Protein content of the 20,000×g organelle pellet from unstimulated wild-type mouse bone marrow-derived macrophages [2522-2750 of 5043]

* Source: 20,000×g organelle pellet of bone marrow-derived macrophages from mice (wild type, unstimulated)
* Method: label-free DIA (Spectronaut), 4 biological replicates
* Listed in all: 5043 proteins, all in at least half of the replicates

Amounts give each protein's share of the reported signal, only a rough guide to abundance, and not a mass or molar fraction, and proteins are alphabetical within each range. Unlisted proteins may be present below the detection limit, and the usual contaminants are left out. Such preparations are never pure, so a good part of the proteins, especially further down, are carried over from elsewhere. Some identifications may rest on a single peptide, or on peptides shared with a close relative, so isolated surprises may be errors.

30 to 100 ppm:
Aco1; Acot2; Adissp; Akr1e2; Aldh3a2; Aldh4a1; Alg5; Ankrd24; Apobec1; Armc8; Ascc2; Asl; Atg5; Bcl2a1; Bloc1s2; Bloc1s5; Bnip1; Bpnt1; Camkk2; Caskin2; Casp3.
Cbx3; Cc2d1a; Ccny; Cdk17; Chchd2; Chil3; Chkb; Chmp7; Chuk; Cks1b; Cnbp; Cnn2; Cog5; Cpsf6; Crlf2; Csnk1d; Csnk1g1; Ctif; Ctu2; Cxcl10; Daam1.
Ddx20; Ddx21; Dhfr; Dnajc10; Dnm3; Dpep2; Dpm1; Dpm3; Dtx3l; Ece1; Emc6; Emc7; Ergic1; Ermp1; F8a1; Fam177a1; Fbxo7; Fhip2a; Flvcr1; Fmo5; Fmr1.
Fxyd5; Gale; Galk1; Gan; Gna11; Gngt2; Gphn; Gpn1; Gpr137b; Gripap1; Grk6; Gstp1; Hagh; Haus5; Hnrnpdl; Hyi; Idi1; Ifnar2; Ipo11; Irak3; Irgq.
Kdm1a; Keap1; Lclat1; Lsm7; Magt1; Matr3; Mdp1; Me2; Mesd; Mgrn1; Micos10; Mindy1; Mindy2; Mmp14; Mpo; Mtcl2; Mtmr14; Myo10; Naip2; Naxe; Ndufb5.
Nectin1; Nelfb; Nod1; Nop56; Nosip; Npepl1; Nsun2; Nt5c; Ntmt1; Nubp1; Nucb2; Nup98; Ociad1; Osbpl9; Pabpn1; Pacs1; Pafah1b3; Papss1; Parp12; Pdcd5; Pdcl.
Pde8a; Pfdn1; Pgam5; Pgm2; Phactr4; Pi4k2a; Piezo1; Pigk; Pik3r4; Pitrm1; Polr2k; Polr2l; Pon2; Ppcs; Ppfibp1; Ppil1; Ppox; Ppp3r1; Ppp4r2; Ppp5c; Ppt1.
Prkch; Rab23; Rab7b; Rabggta; Ralgapb; Ranbp10; Rasa2; Rbck1; Rbms3/Rbms1; Rel; Reps1; Rexo2; Rin2; Rnasel; Rnf115; Rnf149; Rps6ka5; Rrp12; Rwdd4; Sarnp; Sash3.
Scin; Sdhb; Sec13; Sec24a; Sf3b4; Shoc2; Sigmar1; Sipa1l2; Slc15a4; Slc25a17; Slc28a2; Slc39a7; Slc5a3; Slc66a3; Slc6a12; Slfn8; Smc1a; Smdt1; Snrpd1; Spcs1; Sptlc2.
Srsf10; Srsf6; Ssh1; Ssna1; Ssrp1; Stambp; Stk26; Strada; Strn3; Syvn1; Tbc1d5; Thnsl1; Tmem19; Tmem245; Tmem9/Tmem9b; Tnfsf9; Tnpo2; Trappc13; Trim12a; Triobp; Trmt112.
Ttf2; Ttll1; Ube2a; Ube2f; Ube2v2; Ube3c; Unc119; Unc45a; Vps39; Wdfy3; Wdr48; Wdr77; Xaf1; Xiap; Yif1b; Ypel5; Zbbx; Znf622; Znrf2.